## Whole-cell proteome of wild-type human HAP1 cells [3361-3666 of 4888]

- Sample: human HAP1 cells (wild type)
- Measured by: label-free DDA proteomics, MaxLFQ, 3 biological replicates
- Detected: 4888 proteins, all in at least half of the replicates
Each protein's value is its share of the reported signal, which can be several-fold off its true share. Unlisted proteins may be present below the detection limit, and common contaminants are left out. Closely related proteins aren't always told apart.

AP2-associated protein kinase 1 (AAK1): 27 ppm; LIM domain-containing protein 1 (LIMD1): 26 ppm; Ras-related protein Ral-B (RALB): 26 ppm; Protein NDRG2 (NDRG2): 26 ppm; Small ribosomal subunit protein uS3m (MRPS24): 26 ppm; TGF-beta-activated kinase 1 and MAP3K7-binding protein 1 (TAB1): 26 ppm; DnaJ homolog subfamily B member 6 (DNAJB6): 26 ppm; Large ribosomal subunit protein mL39 (MRPL39): 26 ppm; Peptide-N(4)-(N-acetyl-beta-glucosaminyl)asparagine amidase (NGLY1): 26 ppm; Leucine-rich repeat flightless-interacting protein 2 (LRRFIP2): 26 ppm; Small ribosomal subunit protein uS17m (MRPS17): 26 ppm; Sequestosome-1 (SQSTM1): 26 ppm; Egl nine homolog 1 (EGLN1): 26 ppm; rRNA-processing protein UTP23 homolog (UTP23): 26 ppm; Phospholipid-transporting ATPase IG (ATP11C): 26 ppm; E3 ubiquitin-protein ligase listerin (LTN1): 26 ppm; Haloacid dehalogenase-like hydrolase domain-containing protein 2 (HDHD2): 26 ppm; Methylcrotonoyl-CoA carboxylase beta chain, mitochondrial (MCCC2): 26 ppm.
WD repeat-containing protein 41 (WDR41): 26 ppm; Zinc finger CCHC domain-containing protein 3 (ZCCHC3): 26 ppm; HEAT repeat-containing protein 3 (HEATR3): 26 ppm; E3 ubiquitin-protein ligase RNF220 (RNF220): 26 ppm; Protein polybromo-1 (PBRM1): 26 ppm; Coiled-coil domain-containing protein 9 (CCDC9): 26 ppm; Tuftelin-interacting protein 11 (TFIP11): 26 ppm; ATP-dependent DNA helicase DDX31 (DDX31): 26 ppm; RNA-binding protein with multiple splicing (RBPMS): 26 ppm; Guanine nucleotide-binding protein G(o) subunit alpha (GNAO1): 26 ppm; Guanylate kinase (GUK1): 26 ppm; Crooked neck-like protein 1 (CRNKL1): 26 ppm; Unconventional prefoldin RPB5 interactor 1 (URI1): 26 ppm; General transcription factor IIH subunit 3 (GTF2H3): 26 ppm; DNA repair protein RAD51 homolog 1 (RAD51): 26 ppm; Cysteine protease ATG4B (ATG4B): 26 ppm; Lysosome membrane protein 2 (SCARB2): 26 ppm; Protein FAM91A1 (FAM91A1): 26 ppm.
SAC3 domain-containing protein 1 (SAC3D1): 26 ppm; Target of Myb1 membrane trafficking protein (TOM1): 26 ppm; Dolichol-phosphate mannosyltransferase subunit 1 (DPM1): 26 ppm; ORC ubiquitin ligase 1 (OBI1): 26 ppm; E3 ubiquitin-protein ligase Praja-2 (PJA2): 26 ppm; Pyruvate carboxylase, mitochondrial (PC): 26 ppm; Transmembrane emp24 domain-containing protein 9 (TMED9): 26 ppm; E3 ubiquitin-protein ligase RNF14 (RNF14): 26 ppm; ATP synthase mitochondrial F1 complex assembly factor 1 (ATPAF1): 26 ppm; General transcription factor IIH subunit 2-like protein (GTF2H2C): 26 ppm; Valine--tRNA ligase, mitochondrial (VARS2): 26 ppm; E3 ubiquitin-protein ligase TRIM65 (TRIM65): 26 ppm; Serine/threonine-protein kinase D2 (PRKD2): 26 ppm; TBC1 domain family member 4 (TBC1D4): 26 ppm; Mitochondrial inner membrane m-AAA protease component AFG3L2 (AFG3L2): 26 ppm; Katanin p80 WD40 repeat-containing subunit B1 (KATNB1): 26 ppm; Striatin-interacting protein 1 (STRIP1): 26 ppm; Kelch domain-containing protein 4 (KLHDC4): 26 ppm.
Integrator complex subunit 13 (INTS13): 26 ppm; Mitochondrial proton/calcium exchanger protein (LETM1): 26 ppm; NADPH--cytochrome P450 reductase (POR): 26 ppm; Pseudouridylate synthase TRUB1 (TRUB1): 26 ppm; NAD(P)H oxidoreductase RTN4IP1, mitochondrial (RTN4IP1): 26 ppm; NADH dehydrogenase [ubiquinone] 1 alpha subcomplex assembly factor 3 (NDUFAF3): 26 ppm; Vacuolar fusion protein CCZ1 homolog B (CCZ1B): 26 ppm; UPF0235 protein C15orf40 (C15orf40): 26 ppm; Activating transcription factor 7-interacting protein 1 (ATF7IP): 26 ppm; Small glutamine-rich tetratricopeptide repeat-containing protein beta (SGTB): 26 ppm; DNA-directed RNA polymerase I subunit RPA2 (POLR1B): 26 ppm; Non-structural maintenance of chromosomes element 1 homolog (NSMCE1): 26 ppm; ATP-dependent RNA helicase SUPV3L1, mitochondrial (SUPV3L1): 25 ppm; Integrator complex subunit 11 (INTS11): 25 ppm; Chromodomain-helicase-DNA-binding protein 1 (CHD1): 25 ppm; Constitutive coactivator of peroxisome proliferator-activated receptor gamma (FAM120B): 25 ppm; Zinc finger protein 346 (ZNF346): 25 ppm; Myocardin-related transcription factor B (MRTFB): 25 ppm.
Oxysterol-binding protein-related protein 6 (OSBPL6): 25 ppm; Mediator of RNA polymerase II transcription subunit 15 (MED15): 25 ppm; Zinc finger protein 592 (ZNF592): 25 ppm; Trafficking protein particle complex subunit 8 (TRAPPC8): 25 ppm; Kynurenine--oxoglutarate transaminase 1 (KYAT1): 25 ppm; GDP-fucose protein O-fucosyltransferase 1 (POFUT1): 25 ppm; Programmed cell death protein 2-like (PDCD2L): 25 ppm; Signal peptidase complex catalytic subunit SEC11A (SEC11A): 25 ppm; TBC1 domain family member 13 (TBC1D13): 25 ppm; Titin (TTN): 25 ppm; AN1-type zinc finger protein 1 (ZFAND1): 25 ppm; STING ER exit protein (STEEP1): 25 ppm; Serine/threonine-protein kinase RIO1 (RIOK1): 25 ppm; Sec1 family domain-containing protein 2 (SCFD2): 25 ppm; Casein kinase I isoform epsilon (CSNK1E): 25 ppm; Protein kish-A (TMEM167A): 25 ppm; Myeloid leukemia factor 2 (MLF2): 25 ppm; 28S rRNA (cytosine-C(5))-methyltransferase (NSUN5): 25 ppm.
Geranylgeranyl pyrophosphate synthase (GGPS1): 25 ppm; TATA element modulatory factor (TMF1): 25 ppm; THO complex subunit 2 (THOC2): 25 ppm; Coilin (COIL): 25 ppm; Rho-associated protein kinase 1 (ROCK1): 25 ppm; Ubiquitin carboxyl-terminal hydrolase 34 (USP34): 25 ppm; Cyclin-H (CCNH): 25 ppm; Unconventional myosin-Vb (MYO5B): 25 ppm; Large ribosomal subunit protein mL40 (MRPL40): 25 ppm; Integrator complex subunit 5 (INTS5): 25 ppm; Xaa-Pro aminopeptidase 3 (XPNPEP3): 25 ppm; RNA-binding protein 34 (RBM34): 25 ppm; Zinc finger protein 787 (ZNF787): 25 ppm; tRNA (34-2'-O)-methyltransferase regulator WDR6 (WDR6): 25 ppm; GPN-loop GTPase 3 (GPN3): 25 ppm; NOP protein chaperone 1 (NOPCHAP1): 25 ppm; Ribosome biogenesis protein SLX9 homolog (SLX9): 25 ppm; Chromodomain-helicase-DNA-binding protein 1-like (CHD1L): 25 ppm.
Integrator complex subunit 4 (INTS4): 25 ppm; Tyrosine-protein kinase BAZ1B (BAZ1B): 25 ppm; TBC1 domain family member 23 (TBC1D23): 25 ppm; ADP-ribosylhydrolase ARH3 (ADPRS): 25 ppm; Large ribosomal subunit protein mL45 (MRPL45): 25 ppm; RAC-beta serine/threonine-protein kinase (AKT2): 25 ppm; F-box/LRR-repeat protein 18 (FBXL18): 25 ppm; Methionine--tRNA ligase, mitochondrial (MARS2): 25 ppm; COMM domain-containing protein 2 (COMMD2): 25 ppm; Large ribosomal subunit protein mL38 (MRPL38): 25 ppm; Selenocysteine lyase (SCLY): 25 ppm; Retinol dehydrogenase 11 (RDH11): 25 ppm; tRNA (uracil-5-)-methyltransferase homolog A (TRMT2A): 25 ppm; AP-3 complex subunit sigma-2 (AP3S2): 25 ppm; E2F-associated phosphoprotein (EAPP): 25 ppm; Cyclin-G-associated kinase (GAK): 25 ppm; Ester hydrolase C11orf54 (C11orf54): 25 ppm; Large ribosomal subunit protein mL65 (MRPS30): 25 ppm.
Trafficking protein particle complex subunit 6A (TRAPPC6A): 25 ppm; Histone acetyltransferase KAT8 (KAT8): 25 ppm; Phosphofurin acidic cluster sorting protein 1 (PACS1): 25 ppm; RNA-binding protein 28 (RBM28): 24 ppm; Cyclin-T1 (CCNT1): 24 ppm; DNA-directed RNA polymerase III subunit RPC4 (POLR3D): 24 ppm; Kelch-like ECH-associated protein 1 (KEAP1): 24 ppm; Ubiquinol-cytochrome c reductase complex assembly factor 2 (UQCC2): 24 ppm; Laminin subunit gamma-1 (LAMC1): 24 ppm; Disks large-associated protein 4 (DLGAP4): 24 ppm; TSC22 domain family protein 3 (TSC22D3): 24 ppm; Threonine--tRNA ligase 2, cytoplasmic (TARS3): 24 ppm; Protein ecdysoneless homolog (ECD): 24 ppm; CDK-activating kinase assembly factor MAT1 (MNAT1): 24 ppm; U3 small nucleolar ribonucleoprotein protein IMP4 (IMP4): 24 ppm; tRNA N(3)-cytidine methyltransferase METTL2B (METTL2B): 24 ppm; E3 ubiquitin-protein ligase HERC2 (HERC2): 24 ppm; Nuclear receptor subfamily 2 group F member 6 (NR2F6): 24 ppm.
Carnosine N-methyltransferase (CARNMT1): 24 ppm; MAU2 chromatid cohesion factor homolog (MAU2): 24 ppm; Nuclear nucleic acid-binding protein C1D (C1D): 24 ppm; Cytochrome b-c1 complex subunit 7 (UQCRB): 24 ppm; Sterol O-acyltransferase 1 (SOAT1): 24 ppm; RNA demethylase ALKBH5 (ALKBH5): 24 ppm; Ethanolamine-phosphate cytidylyltransferase (PCYT2): 24 ppm; Ankyrin repeat domain-containing protein 50 (ANKRD50): 24 ppm; Transcription factor Sp1 (SP1): 24 ppm; 3-mercaptopyruvate sulfurtransferase (MPST): 24 ppm; Phosphatidylglycerophosphatase and protein-tyrosine phosphatase 1 (PTPMT1): 24 ppm; Ubiquitin carboxyl-terminal hydrolase 22 (USP22): 24 ppm; Protein O-glucosyltransferase 1 (POGLUT1): 24 ppm; Protein MEMO1 (MEMO1): 24 ppm; RAD50-interacting protein 1 (RINT1): 24 ppm; Transmembrane 9 superfamily member 2 (TM9SF2): 24 ppm; Developmental pluripotency-associated protein 4 (DPPA4): 24 ppm; Alpha-1,3/1,6-mannosyltransferase ALG2 (ALG2): 24 ppm.
Queuine tRNA-ribosyltransferase catalytic subunit 1 (QTRT1): 24 ppm; cAMP-dependent protein kinase type II-beta regulatory subunit (PRKAR2B): 24 ppm; L-2-hydroxyglutarate dehydrogenase, mitochondrial (L2HGDH): 24 ppm; DNA-binding protein SATB1 (SATB1): 24 ppm; Small ribosomal subunit protein uS11m (MRPS11): 24 ppm; Small ribosomal subunit protein uS12m (MRPS12): 24 ppm; Spliceosome-associated protein CWC27 homolog (CWC27): 24 ppm; Mediator of RNA polymerase II transcription subunit 1 (MED1): 24 ppm; Epoxide hydrolase 1 (EPHX1): 24 ppm; Copine-2 (CPNE2): 24 ppm; Mitochondrial Rho GTPase 2 (RHOT2): 24 ppm; Solute carrier family 35 member F6 (SLC35F6): 24 ppm; Bifunctional 3'-phosphoadenosine 5'-phosphosulfate synthase 2 (PAPSS2): 24 ppm; N-alpha-acetyltransferase 35, NatC auxiliary subunit (NAA35): 24 ppm; Peroxisomal membrane protein PEX14 (PEX14): 24 ppm; Sal-like protein 2 (SALL2): 24 ppm; Glutamine amidotransferase-like class 1 domain-containing protein 1 (GATD1): 24 ppm; DIS3-like exonuclease 2 (DIS3L2): 24 ppm.
3'-5' RNA helicase YTHDC2 (YTHDC2): 24 ppm; Transcription initiation factor TFIID subunit 1 (TAF1): 24 ppm; Lysine-specific demethylase 2A (KDM2A): 24 ppm; WD repeat-containing protein 70 (WDR70): 24 ppm; C-Maf-inducing protein (CMIP): 24 ppm; RalA-binding protein 1 (RALBP1): 24 ppm; Serine/threonine-protein phosphatase 2A catalytic subunit beta isoform (PPP2CB): 24 ppm; E3 ubiquitin-protein ligase makorin-2 (MKRN2): 24 ppm; Leucine-rich repeat-containing protein 57 (LRRC57): 24 ppm; TNF receptor-associated factor 2 (TRAF2): 24 ppm; Vacuolar protein sorting-associated protein 51 homolog (VPS51): 24 ppm; SH2/SH3 adapter protein NCK1 (NCK1): 24 ppm; RAF proto-oncogene serine/threonine-protein kinase (RAF1): 24 ppm; Protein SDA1 homolog (SDAD1): 24 ppm; Lysophosphatidylcholine acyltransferase 1 (LPCAT1): 24 ppm; GON-4-like protein (GON4L): 24 ppm; Protein YIF1A (YIF1A): 24 ppm; V-type proton ATPase subunit F (ATP6V1F): 24 ppm.
Probable aminopeptidase NPEPL1 (NPEPL1): 24 ppm; Prenylcysteine oxidase 1-like (PCYOX1L): 24 ppm; Serine/threonine-protein kinase N1 (PKN1): 24 ppm; Ribosome biogenesis protein NOP53 (NOP53): 24 ppm; Uncharacterized protein CXorf38 (CXorf38): 24 ppm; Cytoplasmic tRNA 2-thiolation protein 2 (CTU2): 24 ppm; Large ribosomal subunit protein uL1m (MRPL1): 24 ppm; PDZ and LIM domain protein 2 (PDLIM2): 24 ppm; Acetyl-coenzyme A synthetase 2-like, mitochondrial (ACSS1): 23 ppm; Phosphatidylinositol 4-kinase alpha (PI4KA): 23 ppm; Deoxynucleoside triphosphate triphosphohydrolase SAMHD1 (SAMHD1): 23 ppm; Kinesin-like protein KIFC1 (KIFC1): 23 ppm; Armadillo-like helical domain-containing protein 3 (ARMH3): 23 ppm; Tubulin polymerization-promoting protein family member 3 (TPPP3): 23 ppm; Zinc finger protein 638 (ZNF638): 23 ppm; Stromal membrane-associated protein 1 (SMAP1): 23 ppm; Large ribosomal subunit protein mL44 (MRPL44): 23 ppm; MICOS complex subunit MIC13 (MICOS13): 23 ppm.
Protein PAT1 homolog 1 (PATL1): 23 ppm; Nucleotide exchange factor SIL1 (SIL1): 23 ppm; Protein NipSnap homolog 3A (NIPSNAP3A): 23 ppm; DENN domain-containing protein 10 (DENND10): 23 ppm; Ribosome assembly protein METTL17, mitochondrial (METTL17): 23 ppm; N-acetyltaurine hydrolase (PTER): 23 ppm; NADPH-dependent diflavin oxidoreductase 1 (NDOR1): 23 ppm; DNA-directed RNA polymerase II subunit RPB11-a (POLR2J): 23 ppm; Adaptin ear-binding coat-associated protein 2 (NECAP2): 23 ppm; Serine/threonine-protein kinase tousled-like 2 (TLK2): 23 ppm; Tetraspanin-13 (TSPAN13): 23 ppm; Large ribosomal subunit protein uL4m (MRPL4): 23 ppm; Lymphoid-specific helicase (HELLS): 23 ppm; Phosphatidylinositol 3-kinase catalytic subunit type 3 (PIK3C3): 23 ppm; Origin recognition complex subunit 3 (ORC3): 23 ppm; WD repeat-containing protein 46 (WDR46): 23 ppm; Centrosomal protein of 85 kDa (CEP85): 23 ppm; Structural maintenance of chromosomes protein 6 (SMC6): 23 ppm.
Splicing factor Cactin (CACTIN): 23 ppm; GSK3B-interacting protein (GSKIP): 23 ppm; tRNA (guanine(37)-N(1))-methyltransferase (TRMT5): 23 ppm; Sterile alpha motif domain-containing protein 1 (SAMD1): 23 ppm; Conserved oligomeric Golgi complex subunit 6 (COG6): 23 ppm; Lysosomal acid lipase/cholesteryl ester hydrolase (LIPA): 23 ppm; Kinesin-like protein KIF20A (KIF20A): 23 ppm; MRG/MORF4L-binding protein (MRGBP): 23 ppm; Zinc finger CCCH domain-containing protein 11A (ZC3H11A): 23 ppm; tRNA (cytosine(72)-C(5))-methyltransferase NSUN6 (NSUN6): 23 ppm; Vacuolar protein sorting-associated protein 26C (VPS26C): 23 ppm; FERM, ARHGEF and pleckstrin domain-containing protein 1 (FARP1): 23 ppm; Snurportin-1 (SNUPN): 23 ppm; Microtubule-actin cross-linking factor 1, isoforms 1/2/3/4/5 (MACF1): 23 ppm; 3-oxoacyl-[acyl-carrier-protein] reductase (CBR4): 23 ppm; Serine/threonine-protein phosphatase 6 regulatory ankyrin repeat subunit A (ANKRD28): 23 ppm; TATA-binding protein-associated factor 172 (BTAF1): 23 ppm; Phospholipid hydroperoxide glutathione peroxidase GPX4 (GPX4): 23 ppm.
DCC-interacting protein 13-beta (APPL2): 23 ppm; Ribosomal RNA-processing protein 8 (RRP8): 23 ppm; Transformation/transcription domain-associated protein (TRRAP): 23 ppm; Dual specificity mitogen-activated protein kinase kinase 6 (MAP2K6): 23 ppm; Myeloid differentiation primary response protein MyD88 (MYD88): 23 ppm; Dyslexia-associated protein KIAA0319-like protein (KIAA0319L): 23 ppm; Rho guanine nucleotide exchange factor 12 (ARHGEF12): 23 ppm; OCIA domain-containing protein 1 (OCIAD1): 23 ppm; TBC1 domain family member 17 (TBC1D17): 23 ppm; DnaJ homolog subfamily C member 17 (DNAJC17): 23 ppm; Baculoviral IAP repeat-containing protein 2 (BIRC2): 23 ppm; Mitogen-activated protein kinase kinase kinase 7 (MAP3K7): 23 ppm; Peroxisomal targeting signal 1 receptor (PEX5): 23 ppm; Voltage-gated monoatomic cation channel TMEM109 (TMEM109): 23 ppm; Phosphorylase b kinase regulatory subunit alpha, liver isoform (PHKA2): 23 ppm; Mediator of RNA polymerase II transcription subunit 29 (MED29): 23 ppm; Charged multivesicular body protein 7 (CHMP7): 23 ppm; Ubiquitin-conjugating enzyme E2 R1 (CDC34): 23 ppm.
Histone acetyltransferase KAT7 (KAT7): 23 ppm; Tropomodulin-2 (TMOD2): 23 ppm; Condensin-2 complex subunit G2 (NCAPG2): 23 ppm; Small ribosomal subunit protein mS33 (MRPS33): 23 ppm; ATP synthase mitochondrial F1 complex assembly factor 2 (ATPAF2): 23 ppm; Protein IMPACT (IMPACT): 23 ppm; Forkhead box protein P1 (FOXP1): 23 ppm; Mothers against decapentaplegic homolog 3 (SMAD3): 23 ppm; Phosphatidylinositol-3,5-bisphosphate 3-phosphatase MTMR2 (MTMR2): 23 ppm; Bromodomain-containing protein 7 (BRD7): 22 ppm; Toll-interacting protein (TOLLIP): 22 ppm; EF-hand domain-containing protein D1 (EFHD1): 22 ppm; Alkaline phosphatase, tissue-nonspecific isozyme (ALPL): 22 ppm; RNA-binding motif, single-stranded-interacting protein 1 (RBMS1): 22 ppm; Receptor-type tyrosine-protein phosphatase F (PTPRF): 22 ppm; Stonin-1 (STON1): 22 ppm; Persulfide dioxygenase ETHE1, mitochondrial (ETHE1): 22 ppm; DNA polymerase epsilon catalytic subunit A (POLE): 22 ppm.
Ankyrin-3 (ANK3): 22 ppm; Cdc42 effector protein 4 (CDC42EP4): 22 ppm; Cytosolic purine 5'-nucleotidase (NT5C2): 22 ppm; Laminin subunit beta-1 (LAMB1): 22 ppm; Stromal membrane-associated protein 2 (SMAP2): 22 ppm; Large ribosomal subunit protein bL21m (MRPL21): 22 ppm; Glutathione-specific gamma-glutamylcyclotransferase 2 (CHAC2): 22 ppm; Centromere protein M (CENPM): 22 ppm; Unhealthy ribosome biogenesis protein 2 homolog (URB2): 22 ppm; Protein Njmu-R1 (C17orf75): 22 ppm; Activating signal cointegrator 1 complex subunit 2 (ASCC2): 22 ppm; Dolichyl-diphosphooligosaccharide--protein glycosyltransferase subunit STT3A (STT3A): 22 ppm; Secretory carrier-associated membrane protein 4 (SCAMP4): 22 ppm; UDP-N-acetylhexosamine pyrophosphorylase-like protein 1 (UAP1L1): 22 ppm; Synergin gamma (SYNRG): 22 ppm; UPF0449 protein C19orf25 (C19orf25): 22 ppm; Phosphatidylinositol-3-phosphatase SAC1 (SACM1L): 22 ppm; Noelin-2 (OLFM2): 22 ppm.